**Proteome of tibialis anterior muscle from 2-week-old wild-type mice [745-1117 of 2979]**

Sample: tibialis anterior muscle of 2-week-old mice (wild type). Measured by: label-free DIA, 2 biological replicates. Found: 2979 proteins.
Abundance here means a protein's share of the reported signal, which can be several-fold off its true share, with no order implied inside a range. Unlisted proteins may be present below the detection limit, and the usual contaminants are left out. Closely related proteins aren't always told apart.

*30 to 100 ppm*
Alanine--tRNA ligase, cytoplasmic (Aars1)
ATP-binding cassette sub-family F member 2 (Abcf2)
3-ketoacyl-CoA thiolase A, peroxisomal (Acaa1a)
Acetyl-CoA carboxylase 2 (Acacb)
Isobutyryl-CoA dehydrogenase, mitochondrial (Acad8)
Complex I assembly factor ACAD9, mitochondrial (Acad9)
Acyl-coenzyme A thioesterase 2, mitochondrial (Acot2)
Acyl-coenzyme A thioesterase 9, mitochondrial (Acot9)
Acylphosphatase-1 (Acyp1)
Alcohol dehydrogenase class-3 (Adh5)
Adenosine kinase (Adk)
Mitochondrial inner membrane m-AAA protease component AFG3L2 (Afg3l2)
Activator of 90 kDa heat shock protein ATPase homolog 1 (Ahsa1)
Aminoacyl tRNA synthase complex-interacting multifunctional protein 2 (Aimp2)
Adenylate kinase 2, mitochondrial (Ak2)
GTP:AMP phosphotransferase AK3, mitochondrial (Ak3)
A-kinase anchor protein 9 (Akap9)
Aldo-keto reductase family 1 member A1 (Akr1a1)
1,5-anhydro-D-fructose reductase (Akr1e2)
Delta-aminolevulinic acid dehydratase (Alad)
Alpha-protein kinase 3 (Alpk3)
Ankyrin-3 (Ank3)
Acidic leucine-rich nuclear phosphoprotein 32 family member A (Anp32a)
Acidic leucine-rich nuclear phosphoprotein 32 family member B (Anp32b)
Acidic leucine-rich nuclear phosphoprotein 32 family member E (Anp32e)
Annexin A1 (Anxa1)
Annexin A4 (Anxa4)
AP-2 complex subunit alpha-1 (Ap2a1)
AP-2 complex subunit beta (Ap2b1)
AP-2 complex subunit mu (Ap2m1)
AP-2 complex subunit sigma (Ap2s1)
Acylamino-acid-releasing enzyme (Apeh)
Adipocyte plasma membrane-associated protein (Apmap)
ADP-ribosylation factor-like protein 8B (Arl8b)
Actin-related protein 2/3 complex subunit 2 (Arpc2)
Outer mitochondrial transmembrane helix translocase (Atad1)
ATPase family AAA domain-containing protein 3A (Atad3a)
Bifunctional purine biosynthesis protein ATIC (Atic)
Atlastin-2 (Atl2)
Sodium/potassium-transporting ATPase subunit alpha-1 (Atp1a1)
Sodium/potassium-transporting ATPase subunit beta-3 (Atp1b3)
Sarcoplasmic/endoplasmic reticulum calcium ATPase 2 (Atp2a2)
V-type proton ATPase subunit B, brain isoform (Atp6v1b2)
BAG family molecular chaperone regulator 2 (Bag2)
Barrier-to-autointegration factor (Banf1)
Branched-chain-amino-acid aminotransferase, mitochondrial (Bcat2)
2-oxoisovalerate dehydrogenase subunit beta, mitochondrial (Bckdhb)
Biliverdin reductase A (Blvra)
Serine hydrolase BPHL (Bphl)
Transcription factor BTF3 homolog 4 (Btf3l4)
Complement C3 (C3)
Calcium-binding protein 39 (Cab39)
Calcium/calmodulin-dependent protein kinase type II subunit delta (Camk2d)
Calpain-3 (Capn3)
Calpain small subunit 1 (Capns1)
F-actin-capping protein subunit alpha-1 (Capza1)
Catalase (Cat)
Caveolin-3 (Cav3)
Caveolae-associated protein 3 (Cavin3)
T-complex protein 1 subunit epsilon (Cct5)
T-complex protein 1 subunit zeta (Cct6a)
CDP-diacylglycerol--inositol 3-phosphatidyltransferase (Cdipt)
CDGSH iron-sulfur domain-containing protein 2 (Cisd2)
Cytoskeleton-associated protein 4 (Ckap4)
Chloride intracellular channel protein 1 (Clic1)
Clustered mitochondria protein homolog (Cluh)
Citramalyl-CoA lyase, mitochondrial (Clybl)
UMP-CMP kinase (Cmpk1)
Cytosolic non-specific dipeptidase (Cndp2)
Collagen alpha-1(IV) chain (Col4a1)
Collagen alpha-6(VI) chain (Col6a6)
Catechol O-methyltransferase (Comt)
Coatomer subunit alpha (Copa)
COP9 signalosome complex subunit 6 (Cops6)
Ubiquinone biosynthesis O-methyltransferase, mitochondrial (Coq3)
2-methoxy-6-polyprenyl-1,4-benzoquinol methylase, mitochondrial (Coq5)
Ubiquinone biosynthesis monooxygenase COQ6, mitochondrial (Coq6)
Cytochrome c oxidase subunit 7B, mitochondrial (Cox7b)
Adapter molecule crk (Crk)
Casein kinase II subunit alpha (Csnk2a1)
Cysteine and glycine-rich protein 3 (Csrp3)
Cystatin-C (Cst3)
C-terminal-binding protein 1 (Ctbp1)
Cathepsin B (Ctsb)
Cullin-5 (Cul5)
CYFIP-related Rac1 interactor B (Cyrib)
Dystroglycan 1 (Dag1)
Acyl-CoA-binding protein (Dbi)
Lipoamide acyltransferase component of branched-chain alpha-keto acid dehydrogenase complex, mitochondrial (Dbt)
Dynactin subunit 2 (Dctn2)
ATP-dependent RNA helicase DDX1 (Ddx1)
Trans-1,2-dihydrobenzene-1,2-diol dehydrogenase (Dhdh)
ATP-dependent RNA helicase A (Dhx9)
DnaJ homolog subfamily A member 2 (Dnaja2)
DnaJ homolog subfamily A member 3, mitochondrial (Dnaja3)
DnaJ homolog subfamily C member 11 (Dnajc11)
Dipeptidyl peptidase 3 (Dpp3)
Desmoplakin (Dsp)
Dystrobrevin alpha (Dtna)
Dual specificity phosphatase 29 (Dusp29)
Dual specificity protein phosphatase 3 (Dusp3)
Cytoplasmic dynein 1 heavy chain 1 (Dync1h1)
Cytoplasmic dynein 1 light intermediate chain 2 (Dync1li2)
Dysferlin (Dysf)
Enoyl-CoA delta isomerase 2 (Eci2)
Proteasome adapter and scaffold protein ECM29 (Ecpas)
EH domain-containing protein 1 (Ehd1)
Eukaryotic translation initiation factor 2 subunit 1 (Eif2s1)
Eukaryotic translation initiation factor 3 subunit B (Eif3b)
Eukaryotic translation initiation factor 3 subunit D (Eif3d)
Eukaryotic translation initiation factor 3 subunit E (Eif3e)
Eukaryotic translation initiation factor 3 subunit F (Eif3f)
Eukaryotic translation initiation factor 3 subunit K (Eif3k)
Eukaryotic initiation factor 4A-III (Eif4a3)
ELAV-like protein 1 (Elavl1)
ER membrane protein complex subunit 1 (Emc1)
Endoplasmic reticulum membrane protein complex subunit 7 (Emc7)
Echinoderm microtubule-associated protein-like 1 (Eml1)
Ectonucleoside triphosphate diphosphohydrolase 2 (Entpd2)
Eukaryotic peptide chain release factor subunit 1 (Etf1)
Coagulation factor XIII A chain (F13a1)
Protein FAM162A (Fam162a)
Phenylalanine--tRNA ligase beta subunit (Farsb)
rRNA 2'-O-methyltransferase fibrillarin (Fbl)
Ferrochelatase, mitochondrial (Fech)
Fibrinogen alpha chain (Fga)
Fibrinogen beta chain (Fgb)
Fibrinogen gamma chain (Fgg)
Mitochondrial fission 1 protein (Fis1)
Filamin-B (Flnb)
Fibronectin (Fn1)
Fibronectin type III and SPRY domain-containing protein 2 (Fsd2)
RNA-binding protein FUS (Fus)
Ras GTPase-activating protein-binding protein 1 (G3bp1)
1,4-alpha-glucan-branching enzyme (Gbe1)
Glutaryl-CoA dehydrogenase, mitochondrial (Gcdh)
Rab GDP dissociation inhibitor alpha (Gdi1)
ATPase GET3 (Get3)
GDP-L-fucose synthase (Gfus)
Glutaredoxin-1 (Glrx)
Guanine nucleotide-binding protein subunit alpha-11 (Gna11)
Guanine nucleotide-binding protein G(s) subunit alpha isoforms XLas (Gnas)
Glypican-1 (Gpc1)
Glycerol-3-phosphate dehydrogenase 1-like protein (Gpd1l)
COP9 signalosome complex subunit 1 (Gps1)
Alanine aminotransferase 1 (Gpt)
Glutathione peroxidase 1 (Gpx1)
Glutathione peroxidase 7 (Gpx7)
Gelsolin (Gsn)
Glutathione S-transferase kappa 1 (Gstk1)
Histone H2A type 2-B (H2ac21)
Hydroxyacylglutathione hydrolase, mitochondrial (Hagh)
Hepatoma-derived growth factor (Hdgf)
Haloacid dehalogenase-like hydrolase domain-containing protein 2 (Hdhd2)
Vigilin (Hdlbp)
3-hydroxyisobutyryl-CoA hydrolase, mitochondrial (Hibch)
Heterogeneous nuclear ribonucleoprotein A0 (Hnrnpa0)
Heterogeneous nuclear ribonucleoprotein A/B (Hnrnpab)
Heterogeneous nuclear ribonucleoproteins C1/C2 (Hnrnpc)
Heterogeneous nuclear ribonucleoprotein D-like (Hnrnpdl)
Heterogeneous nuclear ribonucleoprotein F (Hnrnpf)
Heterogeneous nuclear ribonucleoprotein H2 (Hnrnph2)
Heterogeneous nuclear ribonucleoprotein M (Hnrnpm)
Heterogeneous nuclear ribonucleoprotein U-like protein 2 (Hnrnpul2)
Homer protein homolog 1 (Homer1)
Heterochromatin protein 1-binding protein 3 (Hp1bp3)
Hemopexin (Hpx)
(3R)-3-hydroxyacyl-CoA dehydrogenase (Hsd17b8)
Hydroxysteroid dehydrogenase-like protein 2 (Hsdl2)
Heat shock protein HSP 90-alpha (Hsp90aa1)
Heat shock 70 kDa protein 12B (Hspa12b)
E3 ubiquitin-protein ligase HUWE1 (Huwe1)
Isoleucine--tRNA ligase, cytoplasmic (Iars1)
Isoleucine--tRNA ligase, mitochondrial (Iars2)
Insulin-degrading enzyme (Ide)
Isocitrate dehydrogenase [NADP] cytoplasmic (Idh1)
Interferon-induced transmembrane protein 3 (Ifitm3)
Immunoglobulin heavy constant gamma 2C (Ighg2c)
Importin-5 (Ipo5)
Ras GTPase-activating-like protein IQGAP1 (Iqgap1)
Integrin alpha-7 (Itga7)
Lysine--tRNA ligase (Kars1)
Kinesin-1 heavy chain (Kif5b)
Importin subunit alpha-4 (Kpna3)
L-2-hydroxyglutarate dehydrogenase, mitochondrial (L2hgdh)
Laminin subunit beta-2 (Lamb2)
Ragulator complex protein LAMTOR2 (Lamtor2)
Cytosol aminopeptidase (Lap3)
LIM and SH3 domain protein 1 (Lasp1)
Mitochondrial proton/calcium exchanger protein (Letm1)
LIM and calponin homology domains-containing protein 1 (Limch1)
Lamin-B2 (Lmnb2)
Endoplasmic reticulum junction formation protein lunapark (Lnpk)
Lon protease homolog, mitochondrial (Lonp1)
Lysophospholipid acyltransferase 5 (Lpcat3)
Leucine-rich repeat-containing protein 59 (Lrrc59)
Acyl-protein thioesterase 1 (Lypla1)
Microtubule-associated protein 1 light chain 3 beta (Map1lc3b)
Dual specificity mitogen-activated protein kinase kinase 3 (Map2k3)
Mitogen-activated protein kinase 1 (Mapk1)
S-adenosylmethionine synthase isoform type-2 (Mat2a)
Methionine adenosyltransferase 2 subunit beta (Mat2b)
Mitochondrial antiviral-signaling protein (Mavs)
Myelin basic protein (Mbp)
Methylcrotonoyl-CoA carboxylase subunit alpha, mitochondrial (Mccc1)
Malignant T-cell-amplified sequence 1 (Mcts1)
Calcium uniporter protein, mitochondrial (Mcu)
Magnesium-dependent phosphatase 1 (Mdp1)
NADP-dependent malic enzyme (Me1)
Glutathione S-transferase 3, mitochondrial (Mgst3)
MICOS complex subunit MIC13 (Micos13)
Malectin (Mlec)
Motile sperm domain-containing protein 1 (Mospd1)
RNA-binding protein Musashi homolog 2 (Msi2)
Methionine-R-sulfoxide reductase B3, mitochondrial (Msrb3)
Mitochondrial amidoxime reducing component 2 (Mtarc2)
Protein LYRIC (Mtdh)
Mitochondrial fission process protein 1 (Mtfp1)
C-1-tetrahydrofolate synthase, cytoplasmic (Mthfd1)
Myeloid-associated differentiation marker (Myadm)
Myosin-11 (Myh11)
Unconventional myosin-Ic (Myo1c)
Myomesin-3 (Myom3)
Nucleosome assembly protein 1-like 4 (Nap1l4)
Alpha-soluble NSF attachment protein (Napa)
Asparagine--tRNA ligase, cytoplasmic (Nars1)
NAD(P)H-hydrate epimerase (Naxe)
BOS complex subunit NCLN (Ncln)
NADH dehydrogenase [ubiquinone] 1 beta subcomplex subunit 8, mitochondrial (Ndufb8)
NADH dehydrogenase [ubiquinone] iron-sulfur protein 6, mitochondrial (Ndufs6)
E3 ubiquitin-protein ligase NEDD4 (Nedd4)
Serine/threonine-protein kinase Nek7 (Nek7)
Nestin (Nes)
Nexilin (Nexn)
NFU1 iron-sulfur cluster scaffold homolog, mitochondrial (Nfu1)
Nidogen-2 (Nid2)
Non-POU domain-containing octamer-binding protein (Nono)
Nucleophosmin (Npm1)
Vesicle-fusing ATPase (Nsf)
NSFL1 cofactor p47 (Nsfl1c)
Cytosolic 5'-nucleotidase 3A (Nt5c3a)
N-terminal Xaa-Pro-Lys N-methyltransferase 1 (Ntmt1)
Nuclear transport factor 2 (Nutf2)
OCIA domain-containing protein 1 (Ociad1)
Ubiquitin thioesterase OTUB1 (Otub1)
Proliferation-associated protein 2G4 (Pa2g4)
Platelet-activating factor acetylhydrolase IB subunit beta (Pafah1b1)
Platelet-activating factor acetylhydrolase IB subunit alpha2 (Pafah1b2)
Palladin (Palld)
Propionyl-CoA carboxylase beta chain, mitochondrial (Pccb)
Prenylcysteine oxidase 1 (Pcyox1)
[Pyruvate dehydrogenase (acetyl-transferring)] kinase isozyme 4, mitochondrial (Pdk4)
[Pyruvate dehydrogenase [acetyl-transferring]]-phosphatase 1, mitochondrial (Pdp1)
Pyruvate dehydrogenase phosphatase regulatory subunit, mitochondrial (Pdpr)
6-phosphogluconate dehydrogenase, decarboxylating (Pgd)
Phosphatidylinositol transfer protein alpha isoform (Pitpna)
Plastin-3 (Pls3)
Mitochondrial-processing peptidase subunit beta (Pmpcb)
Serum paraoxonase/lactonase 3 (Pon3)
Inorganic pyrophosphatase (Ppa1)
Inorganic pyrophosphatase 2, mitochondrial (Ppa2)
Peptidyl-prolyl cis-trans isomerase C (Ppic)
Peptidyl-prolyl cis-trans isomerase D (Ppid)
Serine/threonine-protein phosphatase PP1-alpha catalytic subunit (Ppp1ca)
Peroxiredoxin-4 (Prdx4)
Prolargin (Prelp)
5'-AMP-activated protein kinase catalytic subunit alpha-2 (Prkaa2)
Pre-mRNA-processing factor 19 (Prpf19)
Ribose-phosphate pyrophosphokinase 1 (Prps1)
Proteasome subunit alpha type-2 (Psma2)
Proteasome subunit alpha type-5 (Psma5)
Proteasome subunit beta type-3 (Psmb3)
Proteasome subunit beta type-4 (Psmb4)
26S proteasome regulatory subunit 8 (Psmc5)
26S proteasome non-ATPase regulatory subunit 13 (Psmd13)
26S proteasome non-ATPase regulatory subunit 14 (Psmd14)
26S proteasome non-ATPase regulatory subunit 3 (Psmd3)
26S proteasome non-ATPase regulatory subunit 4 (Psmd4)
26S proteasome non-ATPase regulatory subunit 9 (Psmd9)
Proteasome activator complex subunit 1 (Psme1)
Prostaglandin E synthase 2 (Ptges2)
Prostaglandin E synthase 3 (Ptges3)
Serine/threonine-protein phosphatase 2A activator (Ptpa)
Transcriptional activator protein Pur-alpha (Pura)
Ras-related protein Rab-14 (Rab14)
Ras-related protein Ral-A (Rala)
RNA-binding protein 3 (Rbm3)
RNA-binding motif protein, X chromosome (Rbmx)
Radixin (Rdx)
Receptor expression-enhancing protein 5 (Reep5)
GTP-binding protein Rheb (Rheb)
Ribonuclease inhibitor (Rnh1)
Large ribosomal subunit protein eL29 (Rpl29)
Large ribosomal subunit protein uL3 (Rpl3)
Dolichyl-diphosphooligosaccharide--protein glycosyltransferase subunit 2 (Rpn2)
Ras suppressor protein 1 (Rsu1)
RNA-splicing ligase RtcB homolog (Rtcb)
Serine/threonine-protein kinase SBK2 (Sbk2)
Saccharopine dehydrogenase-like oxidoreductase (Sccpdh)
Sterol carrier protein 2 (Scp2)
Vesicle-trafficking protein SEC22b (Sec22b)
Septin-7 (Septin7)
Pigment epithelium-derived factor (Serpinf1)
Protein SET (Set)
Splicing factor, proline- and glutamine-rich (Sfpq)
Sideroflexin-3 (Sfxn3)
Gamma-sarcoglycan (Sgcg)
S-phase kinase-associated protein 1 (Skp1)
Sarcolemmal membrane-associated protein (Slmap)
Spermine synthase (Sms)
Staphylococcal nuclease domain-containing protein 1 (Snd1)
Small nuclear ribonucleoprotein-associated protein B (Snrpb/Snrpn)
Small nuclear ribonucleoprotein Sm D2 (Snrpd2)
Small nuclear ribonucleoprotein G (Snrpg)
Sorting nexin-3 (Snx3)
SPRY domain-containing protein 4 (Spryd4)
Spermidine synthase (Srm)
Signal recognition particle receptor subunit beta (Srprb)
Serine/arginine-rich splicing factor 1 (Srsf1)
Serine/arginine-rich splicing factor 2 (Srsf2)
Serine/arginine-rich splicing factor 7 (Srsf7)
Lupus La protein homolog (Ssb)
Sarcospan (Sspn)
Hsc70-interacting protein (St13)
Metalloreductase STEAP3 (Steap3)
Dolichyl-diphosphooligosaccharide--protein glycosyltransferase subunit STT3A (Stt3a)
SUN domain-containing protein 2 (Sun2)
Sulfite oxidase, mitochondrial (Suox)
Nesprin-1 (Syne1)
Synemin (Synm)
Translational activator of cytochrome c oxidase 1 (Taco1)
Transaldolase (Taldo1)
FAST kinase domain-containing protein 4 (Tbrg4)
TFG protein (Tfg)
Transferrin receptor protein 1 (Tfrc)
Transforming growth factor-beta-induced protein ig-h3 (Tgfbi)
Mitochondrial import inner membrane translocase subunit TIM44 (Timm44)
Transketolase (Tkt)
Talin-2 (Tln2)
Transmembrane emp24 domain-containing protein 10 (Tmed10)
Transmembrane emp24 domain-containing protein 2 (Tmed2)
Transmembrane p24-trafficking protein 7 (Tmed7)
Transmembrane emp24 domain-containing protein 9 (Tmed9)
Transmembrane protein 11, mitochondrial (Tmem11)
Transmembrane protein 65 (Tmem65)
Transmembrane protein 70, mitochondrial (Tmem70)
Tenascin XB (Tnxb)
Mitochondrial import receptor subunit TOM40 homolog (Tomm40)
Mitochondrial import receptor subunit TOM70 (Tomm70)
Tumor protein D54 (Tpd52l2)
Tropomyosin 3, related sequence 7 (Tpm3-rs7)
Tripeptidyl-peptidase 2 (Tpp2)
Tubulin beta-2B chain (Tubb2b)
Tubulin beta-6 chain (Tubb6)
Beta-taxilin (Txlnb)
Thioredoxin domain-containing protein 5 (Txndc5)
NEDD8-activating enzyme E1 catalytic subunit (Uba3)
Ubiquitin-conjugating enzyme E2 D1 (Ube2d1)
Ubiquitin-like protein 5 (Ubl5)
UBX domain-containing protein 1 (Ubxn1)
Putative mitochondrial transporter UCP3 (Ucp3)
UDP-glucose:glycoprotein glucosyltransferase 1 (Uggt1)
General vesicular transport factor p115 (Uso1)
Ubiquitin carboxyl-terminal hydrolase 14 (Usp14)
Synaptic vesicle membrane protein VAT-1 homolog (Vat1)
Vacuolar protein sorting-associated protein 26A (Vps26a)
Tryptophan--tRNA ligase, cytoplasmic (Wars1)
Xin actin-binding repeat-containing protein 1 (Xirp1)
Tyrosine--tRNA ligase, cytoplasmic (Yars1)
Y-box-binding protein 1 (Ybx1)
14-3-3 protein beta/alpha (Ywhab)
14-3-3 protein eta (Ywhah)
14-3-3 protein theta (Ywhaq)